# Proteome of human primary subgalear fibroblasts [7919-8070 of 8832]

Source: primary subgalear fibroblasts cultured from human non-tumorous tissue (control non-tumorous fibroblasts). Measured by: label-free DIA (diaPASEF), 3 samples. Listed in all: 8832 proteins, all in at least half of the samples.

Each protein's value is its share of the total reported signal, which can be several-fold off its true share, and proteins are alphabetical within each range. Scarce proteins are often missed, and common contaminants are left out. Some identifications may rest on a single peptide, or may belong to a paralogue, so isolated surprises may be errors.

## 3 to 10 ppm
{"Symbol": "ABCC5", "Accession": "O15440", "Protein name": "ATP-binding cassette sub-family C member 5"}
{"Symbol": "ABTB1", "Accession": "Q969K4", "Protein name": "Ankyrin repeat and BTB/POZ domain-containing protein 1"}
{"Symbol": "ADAMTS2", "Accession": "O95450", "Protein name": "A disintegrin and metalloproteinase with thrombospondin motifs 2"}
{"Symbol": "ADCK1", "Accession": "Q86TW2", "Protein name": "AarF domain-containing protein kinase 1"}
{"Symbol": "AGGF1", "Accession": "Q8N302", "Protein name": "Angiogenic factor with G patch and FHA domains 1"}
{"Symbol": "ALAS1", "Accession": "P13196", "Protein name": "5-aminolevulinate synthase, non-specific, mitochondrial"}
{"Symbol": "APOL1", "Accession": "O14791", "Protein name": "Apolipoprotein L1"}
{"Symbol": "ARHGAP42", "Accession": "A6NI28", "Protein name": "Rho GTPase-activating protein 42"}
{"Symbol": "ASB1", "Accession": "Q9Y576", "Protein name": "Ankyrin repeat and SOCS box protein 1"}
{"Symbol": "ATF6", "Accession": "P18850", "Protein name": "Cyclic AMP-dependent transcription factor ATF-6 alpha"}
{"Symbol": "ATP2A3", "Accession": "Q93084", "Protein name": "Sarcoplasmic/endoplasmic reticulum calcium ATPase 3"}
{"Symbol": "B3GALT6", "Accession": "Q96L58", "Protein name": "Beta-1,3-galactosyltransferase 6"}
{"Symbol": "BLZF1", "Accession": "Q9H2G9", "Protein name": "Golgin-45"}
{"Symbol": "BMP1", "Accession": "P13497", "Protein name": "Bone morphogenetic protein 1"}
{"Symbol": "BRD7", "Accession": "Q9NPI1", "Protein name": "Bromodomain-containing protein 7"}
{"Symbol": "BRPF1", "Accession": "P55201", "Protein name": "Peregrin"}
{"Symbol": "BRWD1", "Accession": "Q9NSI6", "Protein name": "Bromodomain and WD repeat-containing protein 1"}
{"Symbol": "C2", "Accession": "P06681", "Protein name": "Complement C2"}
{"Symbol": "C2CD2L", "Accession": "O14523", "Protein name": "Phospholipid transfer protein C2CD2L"}
{"Symbol": "CA13", "Accession": "Q8N1Q1", "Protein name": "Carbonic anhydrase 13"}
{"Symbol": "CABIN1", "Accession": "Q9Y6J0", "Protein name": "Calcineurin-binding protein cabin-1"}
{"Symbol": "CACNB3", "Accession": "P54284", "Protein name": "Voltage-dependent L-type calcium channel subunit beta-3"}
{"Symbol": "CAMKMT", "Accession": "Q7Z624", "Protein name": "Calmodulin-lysine N-methyltransferase"}
{"Symbol": "CCDC149", "Accession": "Q6ZUS6", "Protein name": "Coiled-coil domain-containing protein 149"}
{"Symbol": "CDK20", "Accession": "Q8IZL9", "Protein name": "Cyclin-dependent kinase 20"}
{"Symbol": "CDK5RAP2", "Accession": "Q96SN8", "Protein name": "CDK5 regulatory subunit-associated protein 2"}
{"Symbol": "CENPF", "Accession": "P49454", "Protein name": "Centromere protein F"}
{"Symbol": "CEP112", "Accession": "Q8N8E3", "Protein name": "Centrosomal protein of 112 kDa"}
{"Symbol": "CFLAR", "Accession": "O15519", "Protein name": "CASP8 and FADD-like apoptosis regulator"}
{"Symbol": "CHD6", "Accession": "Q8TD26", "Protein name": "Chromodomain-helicase-DNA-binding protein 6"}
{"Symbol": "CITED2", "Accession": "Q99967", "Protein name": "Cbp/p300-interacting transactivator 2"}
{"Symbol": "COX18", "Accession": "Q8N8Q8", "Protein name": "Cytochrome c oxidase assembly protein COX18, mitochondrial"}
{"Symbol": "CRACD", "Accession": "Q6ZU35", "Protein name": "Capping protein-inhibiting regulator of actin dynamics"}
{"Symbol": "CTTNBP2", "Accession": "Q8WZ74", "Protein name": "Cortactin-binding protein 2"}
{"Symbol": "DCLK2", "Accession": "Q8N568", "Protein name": "Serine/threonine-protein kinase DCLK2"}
{"Symbol": "DENND4B", "Accession": "O75064", "Protein name": "DENN domain-containing protein 4B"}
{"Symbol": "DENND5B", "Accession": "Q6ZUT9", "Protein name": "DENN domain-containing protein 5B"}
{"Symbol": "DNAJB9", "Accession": "Q9UBS3", "Protein name": "DnaJ homolog subfamily B member 9"}
{"Symbol": "DPH7", "Accession": "Q9BTV6", "Protein name": "Diphthine methyltransferase"}
{"Symbol": "ENTR1", "Accession": "Q96C92", "Protein name": "Endosome-associated-trafficking regulator 1"}
{"Symbol": "FAM76B", "Accession": "Q5HYJ3", "Protein name": "Protein FAM76B"}
{"Symbol": "FBXL4", "Accession": "Q9UKA2", "Protein name": "F-box/LRR-repeat protein 4"}
{"Symbol": "FKBPL", "Accession": "Q9UIM3", "Protein name": "FK506-binding protein-like"}
{"Symbol": "FMO4", "Accession": "P31512", "Protein name": "Dimethylaniline monooxygenase [N-oxide-forming] 4"}
{"Symbol": "FNDC1", "Accession": "Q4ZHG4", "Protein name": "Fibronectin type III domain-containing protein 1"}
{"Symbol": "GABPB2", "Accession": "Q8TAK5", "Protein name": "GA-binding protein subunit beta-2"}
{"Symbol": "GAS6", "Accession": "Q14393", "Protein name": "Growth arrest-specific protein 6"}
{"Symbol": "GBA2", "Accession": "Q9HCG7", "Protein name": "Non-lysosomal glucosylceramidase"}
{"Symbol": "GBP3", "Accession": "Q9H0R5", "Protein name": "Guanylate-binding protein 3"}
{"Symbol": "GMIP", "Accession": "Q9P107", "Protein name": "GEM-interacting protein"}
{"Symbol": "GPBP1", "Accession": "Q86WP2", "Protein name": "Vasculin"}
{"Symbol": "GTPBP3", "Accession": "Q969Y2", "Protein name": "5-taurinomethyluridine-[tRNA] synthase subunit GTPB3, mitochondrial"}
{"Symbol": "HERC5", "Accession": "Q9UII4", "Protein name": "E3 ISG15--protein ligase HERC5"}
{"Symbol": "HIVEP2", "Accession": "P31629", "Protein name": "Transcription factor HIVEP2"}
{"Symbol": "IL34", "Accession": "Q6ZMJ4", "Protein name": "Interleukin-34"}
{"Symbol": "ING5", "Accession": "Q8WYH8", "Protein name": "Inhibitor of growth protein 5"}
{"Symbol": "INHBA", "Accession": "P08476", "Protein name": "Inhibin beta A chain"}
{"Symbol": "INTS8", "Accession": "Q75QN2", "Protein name": "Integrator complex subunit 8"}
{"Symbol": "IRF2", "Accession": "P14316", "Protein name": "Interferon regulatory factor 2"}
{"Symbol": "ITPR1", "Accession": "Q14643", "Protein name": "Inositol 1,4,5-trisphosphate-gated calcium channel ITPR1"}
{"Symbol": "JADE2", "Accession": "Q9NQC1", "Protein name": "E3 ubiquitin-protein ligase Jade-2"}
{"Symbol": "KANSL1", "Accession": "Q7Z3B3", "Protein name": "KAT8 regulatory NSL complex subunit 1"}
{"Symbol": "KBTBD11", "Accession": "O94819", "Protein name": "Kelch repeat and BTB domain-containing protein 11"}
{"Symbol": "KBTBD4", "Accession": "Q9NVX7", "Protein name": "Kelch repeat and BTB domain-containing protein 4"}
{"Symbol": "KIF20B", "Accession": "Q96Q89", "Protein name": "Kinesin-like protein KIF20B"}
{"Symbol": "KITLG", "Accession": "P21583", "Protein name": "Kit ligand"}
{"Symbol": "KLF12", "Accession": "Q9Y4X4", "Protein name": "Krueppel-like factor 12"}
{"Symbol": "LEPR", "Accession": "P48357", "Protein name": "Leptin receptor"}
{"Symbol": "LIPE", "Accession": "Q05469", "Protein name": "Hormone-sensitive lipase"}
{"Symbol": "LRFN2", "Accession": "Q9ULH4", "Protein name": "Leucine-rich repeat and fibronectin type-III domain-containing protein 2"}
{"Symbol": "LRRC42", "Accession": "Q9Y546", "Protein name": "Leucine-rich repeat-containing protein 42"}
{"Symbol": "MAGI3", "Accession": "Q5TCQ9", "Protein name": "Membrane-associated guanylate kinase, WW and PDZ domain-containing protein 3"}
{"Symbol": "MALSU1", "Accession": "Q96EH3", "Protein name": "Mitochondrial assembly of ribosomal large subunit protein 1"}
{"Symbol": "MAPKBP1", "Accession": "O60336", "Protein name": "Mitogen-activated protein kinase-binding protein 1"}
{"Symbol": "MAPT", "Accession": "P10636", "Protein name": "Microtubule-associated protein tau"}
{"Symbol": "MED31", "Accession": "Q9Y3C7", "Protein name": "Mediator of RNA polymerase II transcription subunit 31"}
{"Symbol": "MEX3C", "Accession": "Q5U5Q3", "Protein name": "RNA-binding E3 ubiquitin-protein ligase MEX3C"}
{"Symbol": "MITD1", "Accession": "Q8WV92", "Protein name": "MIT domain-containing protein 1"}
{"Symbol": "MPHOSPH6", "Accession": "Q99547", "Protein name": "M-phase phosphoprotein 6"}
{"Symbol": "MRFAP1L2", "Accession": "B2RBV5", "Protein name": "MORF4 family associated protein 1 like 2"}
{"Symbol": "MSANTD2", "Accession": "Q6P1R3", "Protein name": "Myb/SANT-like DNA-binding domain-containing protein 2"}
{"Symbol": "MSL1", "Accession": "Q68DK7", "Protein name": "Male-specific lethal 1 homolog"}
{"Symbol": "MTMR4", "Accession": "Q9NYA4", "Protein name": "Phosphatidylinositol-3,5-bisphosphate 3-phosphatase MTMR4"}
{"Symbol": "MTUS1", "Accession": "Q9ULD2", "Protein name": "Microtubule-associated tumor suppressor 1"}
{"Symbol": "MYO5B", "Accession": "Q9ULV0", "Protein name": "Unconventional myosin-Vb"}
{"Symbol": "NCAPH2", "Accession": "Q6IBW4", "Protein name": "Condensin-2 complex subunit H2"}
{"Symbol": "NDUFAF6", "Accession": "Q330K2", "Protein name": "NADH dehydrogenase (ubiquinone) complex I, assembly factor 6"}
{"Symbol": "NOCT", "Accession": "Q9UK39", "Protein name": "Nocturnin"}
{"Symbol": "NPHP4", "Accession": "O75161", "Protein name": "Nephrocystin-4"}
{"Symbol": "NSD3", "Accession": "Q9BZ95", "Protein name": "Histone-lysine N-methyltransferase NSD3"}
{"Symbol": "NSRP1", "Accession": "Q9H0G5", "Protein name": "Nuclear speckle splicing regulatory protein 1"}
{"Symbol": "OAF", "Accession": "Q86UD1", "Protein name": "Out at first protein homolog"}
{"Symbol": "OAS1", "Accession": "P00973", "Protein name": "2'-5'-oligoadenylate synthase 1"}
{"Symbol": "PABPC5", "Accession": "Q96DU9", "Protein name": "Polyadenylate-binding protein 5"}
{"Symbol": "PDPN", "Accession": "Q86YL7", "Protein name": "Podoplanin"}
{"Symbol": "PEX2", "Accession": "P28328", "Protein name": "Peroxisome biogenesis factor 2"}
{"Symbol": "PHF12", "Accession": "Q96QT6", "Protein name": "PHD finger protein 12"}
{"Symbol": "PIAS2", "Accession": "O75928", "Protein name": "E3 SUMO-protein ligase PIAS2"}
{"Symbol": "PLAAT3", "Accession": "P53816", "Protein name": "Phospholipase A and acyltransferase 3"}
{"Symbol": "POLM", "Accession": "Q9NP87", "Protein name": "DNA-directed DNA/RNA polymerase mu"}
{"Symbol": "POLR3D", "Accession": "P05423", "Protein name": "DNA-directed RNA polymerase III subunit RPC4"}
{"Symbol": "PPP1R3B", "Accession": "Q86XI6", "Protein name": "Protein phosphatase 1 regulatory subunit 3B"}
{"Symbol": "PPP4R4", "Accession": "Q6NUP7", "Protein name": "Serine/threonine-protein phosphatase 4 regulatory subunit 4"}
{"Symbol": "PRADC1", "Accession": "Q9BSG0", "Protein name": "Protease-associated domain-containing protein 1"}
{"Symbol": "PTGDS", "Accession": "P41222", "Protein name": "Prostaglandin-H2 D-isomerase"}
{"Symbol": "PTPRJ", "Accession": "Q12913", "Protein name": "Receptor-type tyrosine-protein phosphatase eta"}
{"Symbol": "RAB3IP", "Accession": "Q96QF0", "Protein name": "Rab-3A-interacting protein"}
{"Symbol": "RASSF5", "Accession": "Q8WWW0", "Protein name": "Ras association domain-containing protein 5"}
{"Symbol": "RFPL3S", "Accession": "P0C7P2", "Protein name": "Putative protein RFPL3S"}
{"Symbol": "RFX2", "Accession": "P48378", "Protein name": "DNA-binding protein RFX2"}
{"Symbol": "RIT1", "Accession": "Q92963", "Protein name": "GTP-binding protein Rit1"}
{"Symbol": "RNF216", "Accession": "Q9NWF9", "Protein name": "E3 ubiquitin-protein ligase RNF216"}
{"Symbol": "RP9", "Accession": "Q8TA86", "Protein name": "Retinitis pigmentosa 9 protein"}
{"Symbol": "RPUSD4", "Accession": "Q96CM3", "Protein name": "Pseudouridylate synthase RPUSD4, mitochondrial"}
{"Symbol": "RSBN1", "Accession": "Q5VWQ0", "Protein name": "Lysine-specific demethylase 9"}
{"Symbol": "RTKN", "Accession": "Q9BST9", "Protein name": "Rhotekin"}
{"Symbol": "RUNDC1", "Accession": "Q96C34", "Protein name": "RUN domain-containing protein 1"}
{"Symbol": "SAP130", "Accession": "Q9H0E3", "Protein name": "Histone deacetylase complex subunit SAP130"}
{"Symbol": "SEPTIN4", "Accession": "O43236", "Protein name": "Septin-4"}
{"Symbol": "SETDB1", "Accession": "Q15047", "Protein name": "Histone-lysine N-methyltransferase SETDB1"}
{"Symbol": "SGK1", "Accession": "O00141", "Protein name": "Serine/threonine-protein kinase Sgk1"}
{"Symbol": "SH3BP2", "Accession": "P78314", "Protein name": "SH3 domain-binding protein 2"}
{"Symbol": "SLC39A3", "Accession": "Q9BRY0", "Protein name": "Zinc transporter ZIP3"}
{"Symbol": "SLC43A1", "Accession": "O75387", "Protein name": "Large neutral amino acids transporter small subunit 3"}
{"Symbol": "SMURF1", "Accession": "Q9HCE7", "Protein name": "E3 ubiquitin-protein ligase SMURF1"}
{"Symbol": "SNN", "Accession": "O75324", "Protein name": "Stannin"}
{"Symbol": "SOCS6", "Accession": "O14544", "Protein name": "Suppressor of cytokine signaling 6"}
{"Symbol": "STN1", "Accession": "Q9H668", "Protein name": "CST complex subunit STN1"}
{"Symbol": "STX11", "Accession": "O75558", "Protein name": "Syntaxin-11"}
{"Symbol": "SULT1A3/SULT1A4", "Accession": "P0DMM9", "Protein name": "Sulfotransferase 1A3"}
{"Symbol": "SUPT7L", "Accession": "O94864", "Protein name": "STAGA complex 65 subunit gamma"}
{"Symbol": "TAB3", "Accession": "Q8N5C8", "Protein name": "TGF-beta-activated kinase 1 and MAP3K7-binding protein 3"}
{"Symbol": "TBP", "Accession": "P20226", "Protein name": "TATA-box-binding protein"}
{"Symbol": "TBX18", "Accession": "O95935", "Protein name": "T-box transcription factor TBX18"}
{"Symbol": "TCF20", "Accession": "Q9UGU0", "Protein name": "Transcription factor 20"}
{"Symbol": "TEAD3", "Accession": "Q99594", "Protein name": "Transcriptional enhancer factor TEF-5"}
{"Symbol": "TEC", "Accession": "P42680", "Protein name": "Tyrosine-protein kinase Tec"}
{"Symbol": "TMEM143", "Accession": "Q96AN5", "Protein name": "Transmembrane protein 143"}
{"Symbol": "TMEM44", "Accession": "Q2T9K0", "Protein name": "Transmembrane protein 44"}
{"Symbol": "TMOD1", "Accession": "P28289", "Protein name": "Tropomodulin-1"}
{"Symbol": "TNIK", "Accession": "Q9UKE5", "Protein name": "TRAF2 and NCK-interacting protein kinase"}
{"Symbol": "TOE1", "Accession": "Q96GM8", "Protein name": "Target of EGR1 protein 1"}
{"Symbol": "TRIM41", "Accession": "Q8WV44", "Protein name": "E3 ubiquitin-protein ligase TRIM41"}
{"Symbol": "TRIM46", "Accession": "Q7Z4K8", "Protein name": "Tripartite motif-containing protein 46"}
{"Symbol": "TUT1", "Accession": "Q9H6E5", "Protein name": "Speckle targeted PIP5K1A-regulated poly(A) polymerase"}
{"Symbol": "VEGFC", "Accession": "P49767", "Protein name": "Vascular endothelial growth factor C"}
{"Symbol": "VWA5B1", "Accession": "Q5TIE3", "Protein name": "von Willebrand factor A domain-containing protein 5B1"}
{"Symbol": "WDR83", "Accession": "Q9BRX9", "Protein name": "WD repeat domain-containing protein 83"}
{"Symbol": "ZC3H3", "Accession": "Q8IXZ2", "Protein name": "Zinc finger CCCH domain-containing protein 3"}
{"Symbol": "ZCCHC17", "Accession": "Q9NP64", "Protein name": "Zinc finger CCHC domain-containing protein 17"}
{"Symbol": "ZNF331", "Accession": "Q9NQX6", "Protein name": "Zinc finger protein 331"}
{"Symbol": "ZNF45", "Accession": "Q02386", "Protein name": "Zinc finger protein 45"}